## ypt2 (GTP-binding protein ypt2), Schizosaccharomyces pombe

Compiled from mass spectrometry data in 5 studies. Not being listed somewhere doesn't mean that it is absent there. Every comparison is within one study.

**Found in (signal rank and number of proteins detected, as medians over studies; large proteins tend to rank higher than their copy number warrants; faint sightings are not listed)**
  cultured cells	rank 800 of 2400 (4 studies, 430 to 1100)

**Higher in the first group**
  thiamine (4 h, slp1 repression) vs 0 h, in fission yeast p41-nmt1:slp1 cells grown in EMM: 1.5-fold (n=4)
  thiamine (5 h, slp1 repression) vs 0 h, in fission yeast p41-nmt1:slp1 cells grown in EMM: 1.7-fold (n=4)
  thiamine (6 h, slp1 repression) vs 0 h, in fission yeast p41-nmt1:slp1 cells grown in EMM: 1.8-fold (n=4)
  phosphate-free medium for 8 h vs before starvation, in Schizosaccharomyces pombe whole-cell lysates: 1.3-fold
  phosphate-free medium for 12 h vs before starvation, in Schizosaccharomyces pombe whole-cell lysates: 1.4-fold
  phosphate-free medium for 24 h vs before starvation, in Schizosaccharomyces pombe whole-cell lysates: 1.5-fold